Title: Polar metabolites in ATF4-knockout human U2OS cells 30 min after AP20187 activation of engineered PERK

U2OS osteosarcoma cells lacking the transcription factor ATF4 carry a PERK kinase that AP20187 activates by dimerization. The drug triggers eIF2α phosphorylation, but the ATF4-driven transcriptional program cannot follow. Cells treated for 30 min were compared with vehicle-treated knockout cells by HILIC LC-MS in negative mode.

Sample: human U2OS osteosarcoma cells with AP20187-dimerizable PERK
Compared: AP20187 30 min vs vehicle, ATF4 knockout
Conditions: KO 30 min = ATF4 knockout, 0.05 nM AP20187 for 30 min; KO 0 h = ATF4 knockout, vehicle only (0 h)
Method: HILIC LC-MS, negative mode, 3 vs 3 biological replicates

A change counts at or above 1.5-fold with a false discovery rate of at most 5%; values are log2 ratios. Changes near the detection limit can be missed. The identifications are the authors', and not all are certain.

Of 178 compounds compared, none was higher and 1 lower in “KO 30 min” than in “KO 0 h”.

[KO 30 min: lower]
Glyceraldehyde 3-phosphate | -0.8

Glyceraldehyde 3-phosphate falls already at this early time. Its fall does not depend on ATF4.